== Homo sapiens PRDM6 (Putative histone-lysine N-methyltransferase PRDM6) ==

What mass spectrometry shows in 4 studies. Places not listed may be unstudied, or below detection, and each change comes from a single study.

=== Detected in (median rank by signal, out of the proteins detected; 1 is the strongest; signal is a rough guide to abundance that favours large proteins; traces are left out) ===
Merkel cell carcinoma xenograft tumor (Homo sapiens with Mus musculus) — rank 7300 of 11000 (1 study)
LS180 cells — rank 7600 of 11000 (1 study)

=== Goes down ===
human Calu-3 lung adenocarcinoma cells; ancestral SARS-CoV-2 (7 days) vs not infected: 1.5x (n=3)

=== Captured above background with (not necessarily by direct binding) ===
streptavidin pull-downs of biotinylated proteins from human HEK293 (Flp-In T-REx) cells expressing PSMA4-miniTurbo vs streptavidin pull-downs of biotinylated proteins from human HEK293 (Flp-In T-REx) cells expressing miniTurbo alone; PSMA4-miniTurbo pull-down vs miniTurbo-only control pull-down, both untreated: 2.5x (n=4)